## Phosphoproteome of human RPE1 epithelial cells with doxycycline-induced DYRK1B overexpression compared with a control line (1 to 181 of 4000)

DYRK1B is a dual-specificity tyrosine-regulated kinase that promotes entry into quiescence, partly by destabilising cyclin D1 and stabilising the DREAM repressor complex; the study also links it to transcriptional silencing at damaged chromatin. Human retinal pigment epithelial RPE1 cells carrying a doxycycline-inducible, tagged DYRK1B were induced for 36 hours and compared with an RPE1 DYRK1B control line. Tryptic peptides were TMT-labelled and phosphopeptides were enriched with TiO2 and Fe-NTA before MS3 quantification.

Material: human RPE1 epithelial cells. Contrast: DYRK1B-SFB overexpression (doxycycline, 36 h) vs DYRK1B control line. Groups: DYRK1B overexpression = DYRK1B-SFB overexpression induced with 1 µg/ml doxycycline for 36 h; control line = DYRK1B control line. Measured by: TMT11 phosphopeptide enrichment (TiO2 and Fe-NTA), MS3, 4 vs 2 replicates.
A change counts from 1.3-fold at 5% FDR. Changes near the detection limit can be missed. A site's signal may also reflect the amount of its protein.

Of 11747 phosphorylation sites tested, 2031 were higher and 1969 lower in “DYRK1B overexpression” than in “control line”.

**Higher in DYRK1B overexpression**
* VCL S574 – Vinculin [P18206] | 13x, 4/4 agree
* TSC1 S511 – Hamartin [Q92574] | 13x, 4/4 agree
* DNER S696 – Delta and Notch-like epidermal growth factor-related receptor [Q8NFT8] | 11x, 4/4 agree
* FAM114A2 S209 – Protein FAM114A2 [Q9NRY5] | 11x, 4/4 agree
* ZNF609 T381 – Zinc finger protein 609 [O15014] | 9.2x, 4/4 agree
* ACSL4 S674 – Long-chain-fatty-acid--CoA ligase 4 [O60488] | 8.4x, 4/4 agree
* TRAPPC14 S515 – Trafficking protein particle complex subunit 14 [Q8WVR3] | 8.3x, 4/4 agree
* CPNE3 S242 – Copine-3 [O75131] | 8.2x, 4/4 agree
* SYNRG S1087 – Synergin gamma [Q9UMZ2] | 7.9x, 4/4 agree
* XRN2 S487 – 5'-3' exoribonuclease 2 [Q9H0D6] | 7.8x, 4/4 agree
* FLNA S2033 – Filamin-A [P21333] | 7.6x, 4/4 agree
* GPNMB S542 – Transmembrane glycoprotein NMB [Q14956] | 7.6x, 4/4 agree
* STIM1 S512 – Stromal interaction molecule 1 [Q13586] | 7.2x, 4/4 agree
* EIF4ENIF1 S577 – Eukaryotic translation initiation factor 4E transporter [Q9NRA8] | 7.1x, 4/4 agree
* EI24 S47 – Etoposide-induced protein 2.4 homolog [O14681] | 7.1x, 4/4 agree
* TMEM233 S2 – Transmembrane protein 233 [B4DJY2] | 7.1x, 4/4 agree
* ARMCX3 S110 – Armadillo repeat-containing X-linked protein 3 [Q9UH62] | 7.1x, 4/4 agree
* SLC12A4 S47 – Solute carrier family 12 member 4 [Q9UP95] | 7x, 4/4 agree
* SLC2A3 S485 – Solute carrier family 2, facilitated glucose transporter member 3 [P11169] | 7x, 4/4 agree
* CCDC51 S70 – Mitochondrial potassium channel [Q96ER9] | 6.9x, 4/4 agree
* ACLY S457 – ATP-citrate synthase [P53396] | 6.9x, 4/4 agree
* CPNE3 S243 – Copine-3 [O75131] | 6.7x, 4/4 agree
* FLII S406 – Protein flightless-1 homolog [Q13045] | 6.6x, 4/4 agree
* MPLKIP S40 – M-phase-specific PLK1-interacting protein [Q8TAP9] | 6.4x, 4/4 agree
* STBD1 S97 – Starch-binding domain-containing protein 1 [O95210] | 6.4x, 4/4 agree
* VCL S721 – Vinculin [P18206] | 6.3x, 4/4 agree
* CTTN S117 – Src substrate cortactin [Q14247] | 6.2x, 4/4 agree
* ZNF609 S379 – Zinc finger protein 609 [O15014] | 6.1x, 4/4 agree
* LIMD1 S277 – LIM domain-containing protein 1 [Q9UGP4] | 6.1x, 4/4 agree
* PALS2 T212 – Protein PALS2 [Q9NZW5] | 6x, 4/4 agree
* OSBPL5 T314 – Oxysterol-binding protein-related protein 5 [Q9H0X9] | 5.9x, 4/4 agree
* DYRK1B T41 – Dual specificity tyrosine-phosphorylation-regulated kinase 1B [Q9Y463] | 5.9x, 4/4 agree
* REPS1 S261 – RalBP1-associated Eps domain-containing protein 1 [Q96D71] | 5.8x, 4/4 agree
* MFF S234 – Mitochondrial fission factor [Q9GZY8] | 5.8x, 4/4 agree
* NAP1L1 T62 – Nucleosome assembly protein 1-like 1 [P55209] | 5.7x, 4/4 agree
* PDLIM4 S11 – PDZ and LIM domain protein 4 [P50479] | 5.6x, 4/4 agree
* STRIP2 S318 – Striatin-interacting protein 2 [Q9ULQ0] | 5.5x, 4/4 agree
* ATP2B1 T1165 – Plasma membrane calcium-transporting ATPase 1 [P20020] | 5.4x, 4/4 agree
* TTYH3 S437 – Protein tweety homolog 3 [Q9C0H2] | 5.3x, 4/4 agree
* CDC42EP3 S89 – Cdc42 effector protein 3 [Q9UKI2] | 5.3x, 4/4 agree
* METTL3 S43 – N(6)-adenosine-methyltransferase catalytic subunit METTL3 [Q86U44] | 5.3x, 4/4 agree
* L3MBTL3 S670 – Lethal(3)malignant brain tumor-like protein 3 [Q96JM7] | 5.3x, 4/4 agree
* CFL1 S3 – Cofilin-1 [P23528] | 5.2x, 4/4 agree
* MPRIP S1014 – Myosin phosphatase Rho-interacting protein [Q6WCQ1] | 5.1x, 4/4 agree
* AGTRAP S138 – Type-1 angiotensin II receptor-associated protein [Q6RW13] | 5.1x, 4/4 agree
* TANC1 S1506 – Protein TANC1 [Q9C0D5] | 5.1x, 4/4 agree
* SLAIN2 S377 – SLAIN motif-containing protein 2 [Q9P270] | 5.1x, 4/4 agree
* RNF31 S437 – E3 ubiquitin-protein ligase RNF31 [Q96EP0] | 5.1x, 4/4 agree
* PHLDB2 S73 – Pleckstrin homology-like domain family B member 2 [Q86SQ0] | 5.1x, 4/4 agree
* STT3B S29 – Dolichyl-diphosphooligosaccharide--protein glycosyltransferase subunit STT3B [Q8TCJ2] | 5x, 4/4 agree
* Q6ZSR9 S294 – Uncharacterized protein FLJ45252 | 5x, 4/4 agree
* ATP8A2 S23 – Phospholipid-transporting ATPase IB [Q9NTI2] | 5x, 4/4 agree
* PPFIA1 S150 – Liprin-alpha-1 [Q13136] | 4.9x, 4/4 agree
* CCNL1 S65 – Cyclin-L1 [Q9UK58] | 4.9x, 4/4 agree
* TAGLN S166 – Transgelin [Q01995] | 4.9x, 4/4 agree
* RAB11FIP5 S176 – Rab11 family-interacting protein 5 [Q9BXF6] | 4.8x, 4/4 agree
* PRUNE2 S1842 – Protein prune homolog 2 [Q8WUY3] | 4.8x, 4/4 agree
* RPS20 T9 – Small ribosomal subunit protein uS10 [P60866] | 4.8x, 4/4 agree
* PRRC2C T2682 – Protein PRRC2C [Q9Y520] | 4.7x, 4/4 agree
* EEF2K S500 – Eukaryotic elongation factor 2 kinase [O00418] | 4.6x, 4/4 agree
* CDK18 S132 – Cyclin-dependent kinase 18 [Q07002] | 4.6x, 4/4 agree
* AFDN S1083 – Afadin [P55196] | 4.6x, 4/4 agree
* VRK2 S396 – Serine/threonine-protein kinase VRK2 [Q86Y07] | 4.6x, 4/4 agree
* VCL S346 – Vinculin [P18206] | 4.5x, 4/4 agree
* TNS1 Y921 – Tensin-1 [Q9HBL0] | 4.5x, 4/4 agree
* SYNRG S1085 – Synergin gamma [Q9UMZ2] | 4.5x, 4/4 agree
* GRN S437 – Progranulin [P28799] | 4.4x, 4/4 agree
* UPF1 S1127 – Regulator of nonsense transcripts 1 [Q92900] | 4.4x, 4/4 agree
* KCTD8 S410 – BTB/POZ domain-containing protein KCTD8 [Q6ZWB6] | 4.3x, 4/4 agree
* AHNAK S1747 – Neuroblast differentiation-associated protein AHNAK [Q09666] | 4.3x, 4/4 agree
* RNFT2 S125 – E3 ubiquitin-protein ligase RNFT2 [Q96EX2] | 4.3x, 4/4 agree
* TNS1 S858 – Tensin-1 [Q9HBL0] | 4.3x, 4/4 agree
* EEF1D S162 – Elongation factor 1-delta [P29692] | 4.2x, 4/4 agree
* DSP S22 – Desmoplakin [P15924] | 4.1x, 4/4 agree
* SLC41A3 S47 – Solute carrier family 41 member 3 [Q96GZ6] | 4.1x, 4/4 agree
* F3 S290 – Tissue factor [P13726] | 4.1x, 4/4 agree
* TLN1 T2171 – Talin-1 [Q9Y490] | 4.1x, 4/4 agree
* ERH S2 – Enhancer of rudimentary homolog [P84090] | 4.1x, 4/4 agree
* LIMCH1 S907 – LIM and calponin homology domains-containing protein 1 [Q9UPQ0] | 4.1x, 4/4 agree
* AKT1S1 S183 – Proline-rich AKT1 substrate 1 [Q96B36] | 4x, 4/4 agree
* SYNM S429 – Synemin [O15061] | 4x, 4/4 agree
* AHNAK2 S348 – Protein AHNAK2 [Q8IVF2] | 4x, 4/4 agree
* PAK2 S141 – Serine/threonine-protein kinase PAK 2 [Q13177] | 4x, 4/4 agree
* ARHGEF12 S1288 – Rho guanine nucleotide exchange factor 12 [Q9NZN5] | 4x, 4/4 agree
* SGIP1 T182 – SH3-containing GRB2-like protein 3-interacting protein 1 [Q9BQI5] | 3.9x, 4/4 agree
* TFE3 S560 – Transcription factor E3 [P19532] | 3.9x, 4/4 agree
* TAOK1 S445 – Serine/threonine-protein kinase TAO1 [Q7L7X3] | 3.9x, 4/4 agree
* RNF214 S176 – RING finger protein 214 [Q8ND24] | 3.9x, 4/4 agree
* TOM1 S376 – Target of Myb1 membrane trafficking protein [O60784] | 3.9x, 4/4 agree
* TPRG1L T40 – Tumor protein p63-regulated gene 1-like protein [Q5T0D9] | 3.9x, 4/4 agree

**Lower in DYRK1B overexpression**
* RB1 S811 – Retinoblastoma-associated protein [P06400] | 21x, 4/4 agree
* ASPM S367 – Abnormal spindle-like microcephaly-associated protein [Q8IZT6] | 14x, 4/4 agree
* RBL1 S1041 – Retinoblastoma-like protein 1 [P28749] | 13x, 4/4 agree
* PRR11 S355 – Proline-rich protein 11 [Q96HE9] | 13x, 4/4 agree
* MKI67 S827 – Proliferation marker protein Ki-67 [P46013] | 13x, 4/4 agree
* DOP1B S2236 – Protein DOP1B [Q9Y3R5] | 12x, 3/3 agree
* DTL T516 – Denticleless protein homolog [Q9NZJ0] | 12x, 4/4 agree
* NCAPD3 S1384 – Condensin-2 complex subunit D3 [P42695] | 11x, 4/4 agree
* TOP2A S1525 – DNA topoisomerase 2-alpha [P11388] | 11x, 4/4 agree
* CENPF S2900 – Centromere protein F [P49454] | 11x, 3/3 agree
* CIT S440 – Citron Rho-interacting kinase [O14578] | 11x, 4/4 agree
* MKI67 S1815 – Proliferation marker protein Ki-67 [P46013] | 10x, 4/4 agree
* TK1 S13 – Thymidine kinase, cytosolic [P04183] | 9.2x, 4/4 agree
* BRCA1 S1524 – Breast cancer type 1 susceptibility protein [P38398] | 9x, 4/4 agree
* PRC1 S513 – Protein regulator of cytokinesis 1 [O43663] | 8.8x, 4/4 agree
* TOP2A S4 – DNA topoisomerase 2-alpha [P11388] | 8.6x, 4/4 agree
* BOD1L1 S2905 – Biorientation of chromosomes in cell division protein 1-like 1 [Q8NFC6] | 8.6x, 4/4 agree
* PBK S59 – Lymphokine-activated killer T-cell-originated protein kinase [Q96KB5] | 8.5x, 4/4 agree
* MKI67 T2504 – Proliferation marker protein Ki-67 [P46013] | 8.4x, 4/4 agree
* HJURP S642 – Holliday junction recognition protein [Q8NCD3] | 7.9x, 4/4 agree
* SETD2 T1872 – Histone-lysine N-methyltransferase SETD2 [Q9BYW2] | 7.7x, 4/4 agree
* SMTN S251 – Smoothelin [P53814] | 7.6x, 3/3 agree
* COIL T303 – Coilin [P38432] | 7.3x, 4/4 agree
* TMPO S424 – Lamina-associated polypeptide 2, isoform alpha [P42166] | 7.2x, 4/4 agree
* TFPT S252 – TCF3 fusion partner [P0C1Z6] | 7x, 3/3 agree
* FANCM S34 – Fanconi anemia group M protein [Q8IYD8] | 6.9x, 4/4 agree
* LIG1 S47 – DNA ligase 1 [P18858] | 6.6x, 4/4 agree
* TICRR S599 – Treslin [Q7Z2Z1] | 6.6x, 4/4 agree
* RIF1 S1554 – Telomere-associated protein RIF1 [Q5UIP0] | 6.5x, 4/4 agree
* POLR1G T287 – DNA-directed RNA polymerase I subunit RPA34 [O15446] | 6.5x, 4/4 agree
* NSD2 S437 – Histone-lysine N-methyltransferase NSD2 [O96028] | 6.5x, 4/4 agree
* RANBP2 T19 – E3 SUMO-protein ligase RanBP2 [P49792] | 6.5x, 3/3 agree
* SON S1570 – Protein SON [P18583] | 6.4x, 4/4 agree
* MKI67 S1937 – Proliferation marker protein Ki-67 [P46013] | 6.2x, 2/2 agree
* PALB2 S660 – Partner and localizer of BRCA2 [Q86YC2] | 6.2x, 4/4 agree
* ZC3H4 S1114 – Zinc finger CCCH domain-containing protein 4 [Q9UPT8] | 6.2x, 4/4 agree
* H1-5 S18 – Histone H1.5 [P16401] | 6.1x, 4/4 agree
* RSL1D1 S427 – Ribosomal L1 domain-containing protein 1 [O76021] | 6.1x, 4/4 agree
* CCNE2 S21 – G1/S-specific cyclin-E2 [O96020] | 6.1x, 4/4 agree
* SGO1 S256 – Shugoshin 1 [Q5FBB7] | 6x, 4/4 agree
* HMGA1 T53 – High mobility group protein HMG-I/HMG-Y [P17096] | 6x, 4/4 agree
* TPR T1677 – Nucleoprotein TPR [P12270] | 6x, 4/4 agree
* CLK1 S140 – Dual specificity protein kinase CLK1 [P49759] | 6x, 3/3 agree
* NSD2 S194 – Histone-lysine N-methyltransferase NSD2 [O96028] | 5.9x, 4/4 agree
* INCENP T292 – Inner centromere protein [Q9NQS7] | 5.9x, 4/4 agree
* HJURP S486 – Holliday junction recognition protein [Q8NCD3] | 5.6x, 4/4 agree
* MKI67 S1256 – Proliferation marker protein Ki-67 [P46013] | 5.6x, 4/4 agree
* TFDP2 S42 – Transcription factor Dp-2 [Q14188] | 5.6x, 4/4 agree
* CHAF1B S538 – Chromatin assembly factor 1 subunit B [Q13112] | 5.5x, 4/4 agree
* PALLD S984 – Palladin [Q8WX93] | 5.5x, 4/4 agree
* MSANTD2 S13 – Myb/SANT-like DNA-binding domain-containing protein 2 [Q6P1R3] | 5.5x, 4/4 agree
* SLX4 S1044 – Structure-specific endonuclease subunit SLX4 [Q8IY92] | 5.5x, 3/3 agree
* KAT7 T85 – Histone acetyltransferase KAT7 [O95251] | 5.4x, 4/4 agree
* ANLN S323 – Anillin [Q9NQW6] | 5.4x, 4/4 agree
* MPZL1 S210 – Myelin protein zero-like protein 1 [O95297] | 5.4x, 4/4 agree
* FZR1 S151 – Fizzy-related protein homolog [Q9UM11] | 5.3x, 4/4 agree
* CLSPN S1156 – Claspin [Q9HAW4] | 5.3x, 3/3 agree
* PIMREG S16 – Protein PIMREG [Q9BSJ6] | 5.3x, 4/4 agree
* UBAP2 S473 – Ubiquitin-associated protein 2 [Q5T6F2] | 5.3x, 4/4 agree
* TBC1D4 S566 – TBC1 domain family member 4 [O60343] | 5.3x, 3/3 agree
* FOXK1 T245 – Forkhead box protein K1 [P85037] | 5.2x, 4/4 agree
* CENPF S821 – Centromere protein F [P49454] | 5.2x, 4/4 agree
* CDC5L T415 – Cell division cycle 5-like protein [Q99459] | 5.1x, 4/4 agree
* CDC5L T424 – Cell division cycle 5-like protein [Q99459] | 5.1x, 4/4 agree
* TPX2 S738 – Targeting protein for Xklp2 [Q9ULW0] | 5.1x, 4/4 agree
* FAM76B T215 – Protein FAM76B [Q5HYJ3] | 5x, 4/4 agree
* CAP1 S34 – Adenylyl cyclase-associated protein 1 [Q01518] | 5x, 4/4 agree
* RB1 S807 – Retinoblastoma-associated protein [P06400] | 5x, 4/4 agree
* SETDB1 S1066 – Histone-lysine N-methyltransferase SETDB1 [Q15047] | 5x, 4/4 agree
* PTOV1 S36 – Prostate tumor-overexpressed gene 1 protein [Q86YD1] | 4.9x, 4/4 agree
* HEXIM2 S76 – Protein HEXIM2 [Q96MH2] | 4.9x, 4/4 agree
* MTCL1 S196 – Microtubule cross-linking factor 1 [Q9Y4B5] | 4.9x, 4/4 agree
* NOC2L S672 – Nucleolar complex protein 2 homolog [Q9Y3T9] | 4.8x, 4/4 agree
* USP47 S832 – Ubiquitin carboxyl-terminal hydrolase 47 [Q96K76] | 4.7x, 4/4 agree
* HELLS S503 – Lymphoid-specific helicase [Q9NRZ9] | 4.7x, 4/4 agree
* ARL2 S45 – ADP-ribosylation factor-like protein 2 [P36404] | 4.7x, 3/3 agree
* WDR75 S796 – WD repeat-containing protein 75 [Q8IWA0] | 4.6x, 4/4 agree
* EXOSC2 S175 – Exosome complex component RRP4 [Q13868] | 4.6x, 4/4 agree
* WAPL S226 – Wings apart-like protein homolog [Q7Z5K2] | 4.6x, 4/4 agree
* RFC1 S312 – Replication factor C subunit 1 [P35251] | 4.6x, 4/4 agree
* CHAF1A S951 – Chromatin assembly factor 1 subunit A [Q13111] | 4.6x, 4/4 agree
* KAT7 T88 – Histone acetyltransferase KAT7 [O95251] | 4.5x, 4/4 agree
* ARHGAP11A S847 – Rho GTPase-activating protein 11A [Q6P4F7] | 4.5x, 4/4 agree
* CHAMP1 S603 – Chromosome alignment-maintaining phosphoprotein 1 [Q96JM3] | 4.5x, 4/4 agree
* TP53BP1 S771 – TP53-binding protein 1 [Q12888] | 4.5x, 4/4 agree
* BARD1 S330 – BRCA1-associated RING domain protein 1 [Q99728] | 4.5x, 4/4 agree
* CPAP S407 – Centrosomal P4.1-associated protein [Q9HC77] | 4.4x, 4/4 agree
* PKN1 S562 – Serine/threonine-protein kinase N1 [Q16512] | 4.4x, 4/4 agree
* ZNF638 S1401 – Zinc finger protein 638 [Q14966] | 4.4x, 4/4 agree
* LEMD3 S331 – Inner nuclear membrane protein Man1 [Q9Y2U8] | 4.4x, 4/4 agree

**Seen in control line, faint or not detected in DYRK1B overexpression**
* RRM2 S20 – Ribonucleoside-diphosphate reductase subunit M2 [P31350] | 2/2 replicates

Sites that fall are dominated by proliferation markers: the CDK site S811 on RB1, S1041 on the related pocket protein RBL1, and sites on Ki-67, TOP2A, TK1, CENPF and PRC1, while RRM2 S20 was not detected in the overexpressing cells. This pattern is what a shift of cells out of the cycle would produce. Site levels were not corrected for protein amounts, so some of the falls may reflect lower levels of cell-cycle proteins, and only the overexpressing cells received doxycycline.